Title: Rmet_1873 Putative amidase, Cupriavidus metallidurans

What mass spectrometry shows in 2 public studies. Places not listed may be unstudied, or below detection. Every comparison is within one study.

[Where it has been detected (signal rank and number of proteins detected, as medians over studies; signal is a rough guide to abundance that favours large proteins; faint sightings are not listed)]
cultured cells [no. 490 of 1900 (2 studies, 410 to 560)]

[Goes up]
copper ions (2 days) vs untreated — Cupriavidus metallidurans CH34 cells in mineral water — 2.3× (n=3)
copper ions (3 days) vs untreated — Cupriavidus metallidurans CH34 cells in mineral water — 2.1× (n=3)